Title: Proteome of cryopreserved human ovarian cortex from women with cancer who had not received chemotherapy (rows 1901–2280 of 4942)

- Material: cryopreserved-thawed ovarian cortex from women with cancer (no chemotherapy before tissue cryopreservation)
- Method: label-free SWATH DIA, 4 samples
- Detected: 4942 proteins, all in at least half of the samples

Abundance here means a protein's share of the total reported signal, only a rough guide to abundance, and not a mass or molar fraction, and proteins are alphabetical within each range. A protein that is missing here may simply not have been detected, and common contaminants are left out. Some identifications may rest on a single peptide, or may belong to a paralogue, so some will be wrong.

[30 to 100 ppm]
- A0A087WY61
- AASS (Alpha-aminoadipic semialdehyde synthase, mitochondrial)
- ABAT (4-aminobutyrate aminotransferase, mitochondrial)
- ABCE1 (ATP-binding cassette sub-family E member 1)
- ABHD16A (Phosphatidylserine lipase ABHD16A)
- ACAD9 (Complex I assembly factor ACAD9, mitochondrial)
- ACADSB (Short/branched chain specific acyl-CoA dehydrogenase, mitochondrial)
- ADPRS (ADP-ribosylhydrolase ARH3)
- AHSA1 (Activator of 90 kDa heat shock protein ATPase homolog 1)
- AIMP1 (Aminoacyl tRNA synthase complex-interacting multifunctional protein 1)
- AKAP9 (A-kinase anchor protein 9)
- AKR1C3 (Aldo-keto reductase family 1 member C3)
- ALDH16A1 (Aldehyde dehydrogenase family 16 member A1)
- ALDH4A1 (Delta-1-pyrroline-5-carboxylate dehydrogenase, mitochondrial)
- ALG12 (Dol-P-Man:Man(7)GlcNAc(2)-PP-Dol alpha-1,6-mannosyltransferase)
- AMPD2 (AMP deaminase 2)
- ANKFY1 (Rabankyrin-5)
- ANKS1B (Ankyrin repeat and sterile alpha motif domain-containing protein 1B)
- AP1B1 (AP-1 complex subunit beta-1)
- AP1M1 (AP-1 complex subunit mu-1)
- AP2A2 (AP-2 complex subunit alpha-2)
- AP3B1 (AP-3 complex subunit beta-1)
- AP3D1 (AP-3 complex subunit delta-1)
- APEH (Acylamino-acid-releasing enzyme)
- APOC3 (Apolipoprotein C-III)
- ARF6 (ADP-ribosylation factor 6)
- ARFGAP2 (ADP-ribosylation factor GTPase-activating protein 2)
- ARFIP1 (Arfaptin-1)
- ARGLU1 (Arginine and glutamate-rich protein 1)
- ARMC10 (Armadillo repeat-containing protein 10)
- ARMC8 (Armadillo repeat-containing protein 8)
- ARMC9 (LisH domain-containing protein ARMC9)
- ATG9A (Autophagy-related protein 9A)
- ATOX1 (Copper transport protein ATOX1)
- ATP13A1 (Endoplasmic reticulum transmembrane helix translocase)
- ATP5MK (ATP synthase F(0) complex subunit k, mitochondrial)
- B3GLCT (Beta-1,3-glucosyltransferase)
- B4DLN1 (cDNA FLJ60124, highly similar to Mitochondrial dicarboxylate carrier)
- BAG6 (Large proline-rich protein BAG6)
- BCAR1 (Breast cancer anti-estrogen resistance protein 1)
- BCAT2 (Branched-chain-amino-acid aminotransferase, mitochondrial)
- BCL7C (B-cell CLL/lymphoma 7 protein family member C)
- BCS1L (Mitochondrial chaperone BCS1)
- BRD4 (Bromodomain-containing protein 4)
- BRK1 (Protein BRICK1)
- C11orf68 (UPF0696 protein C11orf68)
- CAB39 (Calcium-binding protein 39)
- CARHSP1 (Calcium-regulated heat-stable protein 1)
- CCDC71 (Coiled-coil domain-containing protein 71)
- CD276 (CD276 antigen)
- CDC42BPB (Serine/threonine-protein kinase MRCK beta)
- CDKN2C (Cyclin-dependent kinase 4 inhibitor C)
- CDV3 (Protein CDV3 homolog)
- CELF1 (CUG triplet repeat, RNA binding protein 1, isoform CRA_c)
- CHD5 (Chromodomain-helicase-DNA-binding protein 5)
- CHLSN (Protein cholesin)
- CLINT1 (Clathrin interactor 1)
- CMPK2 (UMP-CMP kinase 2, mitochondrial)
- CMTR1 (Cap-specific mRNA (nucleoside-2'-O-)-methyltransferase 1)
- CNN1 (Calponin-1)
- COPS3 (COP9 signalosome complex subunit 3)
- COPS5 (COP9 signalosome complex subunit 5)
- COPS7A (COP9 signalosome complex subunit 7a)
- COPS8 (COP9 signalosome complex subunit 8)
- CPAP (Centrosomal P4.1-associated protein)
- CPSF3 (Cleavage and polyadenylation specificity factor subunit 3)
- CRK (Adapter molecule crk)
- CRYL1 (Lambda-crystallin homolog)
- CSNK2A2 (Casein kinase II subunit alpha')
- CTSC (Dipeptidyl peptidase 1)
- CTSL (Procathepsin L)
- CYP20A1 (Cytochrome P450 20A1)
- DCAKD (Dephospho-CoA kinase domain-containing protein)
- DDRGK1 (DDRGK domain-containing protein 1)
- DDX5 (Probable ATP-dependent RNA helicase DDX5)
- DFFA (DNA fragmentation factor subunit alpha)
- DHRS1 (Dehydrogenase/reductase SDR family member 1)
- DHX30 (ATP-dependent RNA helicase DHX30)
- DNPH1 (5-hydroxymethyl-dUMP N-hydrolase)
- DPM1 (Dolichol-phosphate mannosyltransferase subunit 1)
- DPYD (Dihydropyrimidine dehydrogenase [NADP(+)])
- DRAP1 (Dr1-associated corepressor)
- DTYMK (Thymidylate kinase)
- DYNLT3 (Dynein light chain Tctex-type 3)
- ECI2 (Enoyl-CoA delta isomerase 2)
- ECM1 (Extracellular matrix protein 1)
- EDC4 (Enhancer of mRNA-decapping protein 4)
- EEF1E1 (Eukaryotic translation elongation factor 1 epsilon-1)
- EFHD2 (EF-hand domain-containing protein D2)
- EIF4G1 (Eukaryotic translation initiation factor 4 gamma 1)
- ELMO2 (Engulfment and cell motility protein 2)
- EMC1 (ER membrane protein complex subunit 1)
- ENDOD1 (Endonuclease domain-containing 1 protein)
- EPS15L1 (Epidermal growth factor receptor substrate 15-like 1)
- ERBB2 (Receptor tyrosine-protein kinase erbB-2)
- ETF1 (Eukaryotic peptide chain release factor subunit 1)
- EXOC7 (Exocyst complex component 7)
- EXOSC2 (Exosome complex component RRP4)
- FAF1 (FAS-associated factor 1)
- FAH (Fumarylacetoacetase)
- FAHD1 (Oxaloacetate tautomerase FAHD1, mitochondrial)
- FARP1 (FERM, ARHGEF and pleckstrin domain-containing protein 1)
- FKBP8 (Peptidyl-prolyl cis-trans isomerase FKBP8)
- FN3K (Fructosamine-3-kinase)
- FYTTD1 (UAP56-interacting factor)
- FZD2 (Frizzled-2)
- G3BP1 (Ras GTPase-activating protein-binding protein 1)
- GALK1 (Galactokinase)
- GARS1 (Glycine--tRNA ligase)
- GART (Trifunctional purine biosynthetic protein adenosine-3)
- GATD1 (Glutamine amidotransferase-like class 1 domain-containing protein 1)
- GEMIN2 (Gem-associated protein 2)
- GFM1 (Elongation factor G, mitochondrial)
- GIT1 (ARF GTPase-activating protein GIT1)
- GMPR2 (GMP reductase)
- GNG5 (Guanine nucleotide-binding protein G(I)/G(S)/G(O) subunit gamma-5)
- GNL1 (Guanine nucleotide-binding protein-like 1)
- GOLGB1 (Golgin subfamily B member 1)
- GPAA1 (GPI-anchor transamidase component GPAA1)
- GPS1 (COP9 signalosome complex subunit 1)
- GPSM1 (G-protein-signaling modulator 1)
- GPX8 (Probable glutathione peroxidase 8)
- GRWD1 (Glutamate-rich WD repeat-containing protein 1)
- GSTA2 (Glutathione S-transferase A2)
- GSTK1 (Glutathione S-transferase kappa 1)
- HDAC2 (Histone deacetylase 2)
- HDAC6 (Protein deacetylase HDAC6)
- HDHD3 (Haloacid dehalogenase-like hydrolase domain-containing protein 3)
- HEXB (Beta-hexosaminidase subunit beta)
- HINT3 (Adenosine 5'-monophosphoramidase HINT3)
- HM13 (Signal peptide peptidase)
- HMGCL (Hydroxymethylglutaryl-CoA lyase, mitochondrial)
- HNRNPCL3 (Heterogeneous nuclear ribonucleoprotein C-like 3)
- HSD17B11 (Estradiol 17-beta-dehydrogenase 11)
- HSD17B4 (Peroxisomal multifunctional enzyme type 2)
- HSPA4L (Heat shock 70 kDa protein 4L)
- HYI (Putative hydroxypyruvate isomerase)
- IAH1 (Isoamyl acetate-hydrolyzing esterase 1 homolog)
- IDH3G (Isocitrate dehydrogenase [NAD] subunit gamma, mitochondrial)
- ILKAP (Integrin-linked kinase-associated serine/threonine phosphatase 2C)
- IMPDH1 (Inosine-5'-monophosphate dehydrogenase 1)
- ITIH2 (Inter-alpha-trypsin inhibitor heavy chain H2)
- ITIH4 (Inter-alpha-trypsin inhibitor heavy chain H4)
- ITPA (Inosine triphosphate pyrophosphatase)
- J3QSX6
- K7EMT4 (NADH dehydrogenase [ubiquinone] 1 alpha subcomplex subunit 11)
- KDM1B (Lysine-specific histone demethylase 2)
- KDM5C (Lysine-specific demethylase 5C)
- KIF13B (Kinesin-like protein KIF13B)
- KRT19 (Keratin, type I cytoskeletal 19)
- LAMTOR4 (Ragulator complex protein LAMTOR4)
- LAS1L (Ribosomal biogenesis protein LAS1L)
- LBR (Delta(14)-sterol reductase LBR)
- LIG3 (DNA ligase 3)
- LLGL1 (Lethal(2) giant larvae protein homolog 1)
- LNPEP (Leucyl-cystinyl aminopeptidase)
- LNPK (Endoplasmic reticulum junction formation protein lunapark)
- LYPLA1 (Acyl-protein thioesterase 1)
- LYPLAL1 (Lysophospholipase-like protein 1)
- MAGED2 (Melanoma-associated antigen D2)
- MAP1LC3B2 (Microtubule-associated protein 1 light chain 3 beta 2)
- MAPK14 (Mitogen-activated protein kinase 14)
- MAPRE2 (Microtubule-associated protein RP/EB family member 2)
- MARS1 (Methionine--tRNA ligase, cytoplasmic)
- MBLAC2 (Acyl-coenzyme A thioesterase MBLAC2)
- MCAM (Cell surface glycoprotein MUC18)
- MCM3 (DNA replication licensing factor MCM3)
- ME2 (NAD-dependent malic enzyme, mitochondrial)
- ME3 (NADP-dependent malic enzyme, mitochondrial)
- MECR (Enoyl-[acyl-carrier-protein] reductase, mitochondrial)
- METAP1 (Methionine aminopeptidase 1)
- MINK1 (Misshapen-like kinase 1)
- MMP14 (Matrix metalloproteinase-14)
- MRE11 (Double-strand break repair protein MRE11)
- MRPL45 (39S ribosomal protein L45, mitochondrial)
- MRTO4 (mRNA turnover protein 4 homolog)
- MSH2 (DNA mismatch repair protein Msh2)
- MTCH2 (Mitochondrial carrier homolog 2)
- MTX2 (Metaxin-2)
- MYADM (Myeloid-associated differentiation marker)
- MYH2 (Myosin-2)
- MYO6 (Unconventional myosin-VI)
- NADK2 (NAD kinase 2, mitochondrial)
- NAE1 (NEDD8-activating enzyme E1 regulatory subunit)
- NAF1 (H/ACA ribonucleoprotein complex non-core subunit NAF1)
- NAMPT (Nicotinamide phosphoribosyltransferase)
- NAPRT (Nicotinate phosphoribosyltransferase)
- NCK1 (SH2/SH3 adapter protein NCK1)
- NCOA5 (Nuclear receptor coactivator 5)
- NDUFA6 (NADH dehydrogenase [ubiquinone] 1 alpha subcomplex subunit 6)
- NDUFB10 (NADH dehydrogenase [ubiquinone] 1 beta subcomplex subunit 10)
- NDUFB3 (NADH dehydrogenase [ubiquinone] 1 beta subcomplex subunit 3)
- NEK9 (Serine/threonine-protein kinase Nek9)
- NFYC (Nuclear transcription factor Y subunit gamma)
- NHP2 (H/ACA ribonucleoprotein complex subunit 2)
- NIF3L1 (NIF3-like protein 1)
- NIPSNAP3A (Protein NipSnap homolog 3A)
- NIT1 (Deaminated glutathione amidase)
- NLRP10 (NACHT, LRR and PYD domains-containing protein 10)
- NOL7 (U3 small nucleolar RNA-associated protein NOL7)
- NQO2 (Ribosyldihydronicotinamide dehydrogenase [quinone])
- NRP1 (Neuropilin-1)
- NT5C (5'(3')-deoxyribonucleotidase, cytosolic type)
- NTPCR (Cancer-related nucleoside-triphosphatase)
- NUCB2 (Nucleobindin-2)
- NUP43 (Nucleoporin Nup43)
- NUP50 (Nuclear pore complex protein Nup50)
- NUP85 (Nuclear pore complex protein Nup85)
- NUP98 (Nuclear pore complex protein Nup98-Nup96)
- OAS3 (2'-5'-oligoadenylate synthase 3)
- OAT (Ornithine aminotransferase, mitochondrial)
- OPA3 (Optic atrophy 3 protein)
- OPTN (Optineurin)
- OSBP (Oxysterol-binding protein 1)
- OSGEP (tRNA N6-adenosine threonylcarbamoyltransferase)
- P4HA1 (Prolyl 4-hydroxylase subunit alpha-1)
- PACS1 (Phosphofurin acidic cluster sorting protein 1)
- PAPSS1 (Bifunctional 3'-phosphoadenosine 5'-phosphosulfate synthase 1)
- PBRM1 (Protein polybromo-1)
- PDK2 ([Pyruvate dehydrogenase (acetyl-transferring)] kinase isozyme 2, mitochondrial)
- PDLIM4 (PDZ and LIM domain protein 4)
- PDP1 ([Pyruvate dehydrogenase [acetyl-transferring]]-phosphatase 1, mitochondrial)
- PFDN1 (Prefoldin subunit 1)
- PHKA2 (Phosphorylase b kinase regulatory subunit alpha, liver isoform)
- PICALM (Phosphatidylinositol-binding clathrin assembly protein)
- PIGT (GPI transamidase component PIG-T)
- PITRM1 (Presequence protease, mitochondrial)
- PLD3 (5'-3' exonuclease PLD3)
- PNN (Pinin)
- POLG (DNA polymerase subunit gamma-1)
- POLR2A (DNA-directed RNA polymerase II subunit RPB1)
- POLR2B (DNA-directed RNA polymerase II subunit RPB2)
- POSTN (Periostin)
- PPM1G (Protein phosphatase 1G)
- PPP1R12B (Protein phosphatase 1 regulatory subunit 12B)
- PPP1R14A (Protein phosphatase 1 regulatory subunit 14A)
- PPP1R9B (Neurabin-2)
- PPP2R2A (Serine/threonine-protein phosphatase 2A 55 kDa regulatory subunit B alpha isoform)
- PPP3R1 (Calcineurin subunit B type 1)
- PPP5C (Serine/threonine-protein phosphatase 5)
- PREB (Guanine nucleotide-exchange factor SEC12)
- PRKCA (Protein kinase C alpha type)
- PRKCD (Protein kinase C delta type)
- PRKRA (Interferon-inducible double-stranded RNA-dependent protein kinase activator A)
- PRPF3 (U4/U6 small nuclear ribonucleoprotein Prp3)
- PRPF4 (U4/U6 small nuclear ribonucleoprotein Prp4)
- PRPS1 (Ribose-phosphate pyrophosphokinase 1)
- PSMD6 (26S proteasome non-ATPase regulatory subunit 6)
- PTGR2 (Prostaglandin reductase 2)
- PTPN11 (Tyrosine-protein phosphatase non-receptor type 11)
- PTPN23 (Tyrosine-protein phosphatase non-receptor type 23)
- QARS1 (glutamine--tRNA ligase)
- QPCTL (Glutaminyl-peptide cyclotransferase-like protein)
- QSOX2 (Sulfhydryl oxidase 2)
- RAB23 (Ras-related protein Rab-23)
- RAB34 (Ras-related protein Rab-34)
- RAB3GAP2 (Rab3 GTPase-activating protein non-catalytic subunit)
- RABL3 (Rab-like protein 3)
- RANBP3 (Ran-binding protein 3)
- RAP1GDS1 (Rap1 GTPase-GDP dissociation stimulator 1)
- RAP2B (Ras-related protein Rap-2b)
- RBBP5 (Retinoblastoma-binding protein 5)
- RBBP6 (E3 ubiquitin-protein ligase RBBP6)
- RBBP9 (Serine hydrolase RBBP9)
- RBM10 (RNA-binding protein 10)
- RBM17 (Splicing factor 45)
- RBMS1 (RNA-binding motif, single-stranded-interacting protein 1)
- RBPMS (RNA-binding protein with multiple splicing)
- RHOT1 (Mitochondrial Rho GTPase 1)
- RIOX2 (Ribosomal oxygenase 2)
- RIPOR1 (Rho family-interacting cell polarization regulator 1)
- ROCK2 (Rho-associated protein kinase 2)
- RPE (Ribulose-phosphate 3-epimerase)
- RTF1 (RNA polymerase-associated protein RTF1 homolog)
- RUNDC1 (RUN domain-containing protein 1)
- S100A4 (Protein S100-A4)
- SAFB2 (Scaffold attachment factor B2)
- SARNP (SAP domain-containing ribonucleoprotein)
- SART1 (U4/U6.U5 tri-snRNP-associated protein 1)
- SCAF8 (SR-related and CTD-associated factor 8)
- SCFD1 (Sec1 family domain-containing protein 1)
- SCO1 (Protein SCO1 homolog, mitochondrial)
- SDHD (Succinate dehydrogenase [ubiquinone] cytochrome b small subunit, mitochondrial)
- SEC16A (Protein transport protein sec16)
- SEH1L (Nucleoporin SEH1)
- SELENOF (Selenoprotein F)
- SERPINB8 (Serpin B8)
- SGTA (Small glutamine-rich tetratricopeptide repeat-containing protein alpha)
- SHARPIN (Sharpin)
- SHFL (Shiftless antiviral inhibitor of ribosomal frameshifting protein)
- SHMT2 (Serine hydroxymethyltransferase, mitochondrial)
- SKIC2 (Superkiller complex protein 2)
- SLC25A22 (Mitochondrial glutamate carrier 1)
- SLC27A1 (Long-chain fatty acid transport protein 1)
- SLC44A1 (Choline transporter-like protein 1)
- SLC44A2 (Choline transporter-like protein 2)
- SLC66A3 (PQ loop repeat containing 3, isoform CRA_b)
- SLIRP (SRA stem-loop-interacting RNA-binding protein, mitochondrial)
- SLK (STE20-like serine/threonine-protein kinase)
- SLTM (SAFB-like transcription modulator)
- SMARCA2 (SWI/SNF-related matrix-associated actin-dependent regulator of chromatin subfamily A member 2)
- SMARCB1 (SWI/SNF-related matrix-associated actin-dependent regulator of chromatin subfamily B member 1)
- SMPD4 (Sphingomyelin phosphodiesterase 4)
- SNAP23 (Synaptosomal-associated protein 23)
- SNCA (Alpha-synuclein)
- SORBS2 (Sorbin and SH3 domain-containing protein 2)
- SORBS3 (Vinexin)
- SORD (Sorbitol dehydrogenase)
- SPARC (SPARC)
- SPATA20 (Spermatogenesis-associated protein 20)
- SPCS3 (Signal peptidase complex subunit 3)
- SPTLC1 (Serine palmitoyltransferase 1)
- SS18 (Protein SSXT)
- SSR3 (Translocon-associated protein subunit gamma)
- STAM (Signal transducing adapter molecule 1)
- STAT6 (Signal transducer and activator of transcription 6)
- STIM1 (Stromal interaction molecule 1)
- STON1-GTF2A1L (Protein STON1-GTF2A1L)
- STRN (Striatin)
- STX12 (Syntaxin-12)
- STXBP1 (Syntaxin-binding protein 1)
- SUGT1 (Protein SGT1 homolog)
- SUPT5H (Transcription elongation factor SPT5)
- SYNE1 (Nesprin-1)
- TAGLN3 (Transgelin-3)
- TCF7L2 (Transcription factor 7-like 2)
- TEAD3 (Transcriptional enhancer factor TEF-5)
- TERF2IP (Telomeric repeat-binding factor 2-interacting protein 1)
- THNSL1 (Threonine synthase-like 1)
- THOC1 (THO complex subunit 1)
- THOC5 (THO complex subunit 5)
- TIAL1 (Nucleolysin TIAR)
- TIMM8A (Mitochondrial import inner membrane translocase subunit Tim8 A)
- TIMM9 (Mitochondrial import inner membrane translocase subunit Tim9)
- TMEM123 (Porimin)
- TMEM192 (Transmembrane protein 192)
- TMOD2 (Tropomodulin-2)
- TNS2 (Tensin-2)
- TOM1 (Target of Myb1 membrane trafficking protein)
- TOMM20 (Mitochondrial import receptor subunit TOM20 homolog)
- TP53BP1 (TP53-binding protein 1)
- TRADD (Tumor necrosis factor receptor type 1-associated DEATH domain protein)
- TRAPPC4 (Trafficking protein particle complex subunit 4)
- TRIM25 (E3 ubiquitin/ISG15 ligase TRIM25)
- TRIOBP (TRIO and F-actin-binding protein)
- TRIP10 (Cdc42-interacting protein 4)
- TRMT11 (tRNA (guanine(10)-N(2))-methyltransferase TRMT11)
- TSC1 (Hamartin)
- TSNAX (Translin-associated protein X)
- TSTD1 (Thiosulfate:glutathione sulfurtransferase)
- TTC38 (Tetratricopeptide repeat protein 38)
- TUBB1 (Tubulin beta-1 chain)
- TUBB2A (Tubulin beta-2A chain)
- TWF1 (Twinfilin-1)
- UACA (Uveal autoantigen with coiled-coil domains and ankyrin repeats)
- UBA3 (NEDD8-activating enzyme E1 catalytic subunit)
- UBE2L3 (Ubiquitin-conjugating enzyme E2 L3)
- UBE2M (NEDD8-conjugating enzyme Ubc12)
- UBQLN1 (Ubiquilin-1)
- UNC119B (Protein unc-119 homolog B)
- UNC45A (Protein unc-45 homolog A)
- UQCR10 (Cytochrome b-c1 complex subunit 9)
- URB1 (Nucleolar pre-ribosomal-associated protein 1)
- USP24 (Ubiquitin carboxyl-terminal hydrolase 24)
- USP39 (Ubiquitin carboxyl-terminal hydrolase 39)
- USP47 (Ubiquitin carboxyl-terminal hydrolase 47)
- VASP (Vasodilator-stimulated phosphoprotein)
- VBP1 (Prefoldin subunit 3)
- WASHC5 (WASH complex subunit 5)
- WBP11 (WW domain-binding protein 11)
- WDFY1 (WD repeat and FYVE domain-containing protein 1)
- WDR44 (WD repeat-containing protein 44)
- WDR48 (WD repeat-containing protein 48)
- WRNIP1 (ATPase WRNIP1)
- XPO7 (Exportin-7)
- XRCC1 (DNA repair protein XRCC1)
- YLPM1 (YLP motif-containing protein 1)
- ZC3HAV1 (Zinc finger CCCH-type antiviral protein 1)
- ZC3HAV1L (Zinc finger CCCH-type antiviral protein 1-like)
- ZMPSTE24 (CAAX prenyl protease 1 homolog)